**Adiponectin pretreatment and the proteome of human MCF-7 breast cancer mammospheres**

Adiponectin is a hormone secreted by fat cells, and its levels fall in obesity. Its globular form signals mainly through the AdipoR1 receptor. Adherent MCF-7 cells, an estrogen receptor-positive breast cancer line, were treated with globular adiponectin for 48 hours or left untreated. They were then grown without further treatment for two generations as floating mammospheres in serum-free medium with B-27 and EGF, a culture that enriches stem-like cancer cells.

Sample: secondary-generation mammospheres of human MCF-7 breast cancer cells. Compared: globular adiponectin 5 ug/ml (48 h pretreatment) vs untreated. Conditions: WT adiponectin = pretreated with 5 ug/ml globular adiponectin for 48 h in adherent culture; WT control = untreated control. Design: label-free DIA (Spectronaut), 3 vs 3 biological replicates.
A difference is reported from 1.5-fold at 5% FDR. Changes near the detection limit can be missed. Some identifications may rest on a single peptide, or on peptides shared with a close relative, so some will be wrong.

Of 6124 proteins compared, 1 was higher and none lower in “WT adiponectin” than in “WT control”.

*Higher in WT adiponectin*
- WBP2: 4.3-fold

Among the proteins tested, WW domain-binding protein 2 (WBP2) was the one flagged as higher after adiponectin pretreatment. WBP2 acts as a transcriptional coactivator for the estrogen and progesterone receptors and for YAP/TAZ. A lone change like this deserves independent confirmation.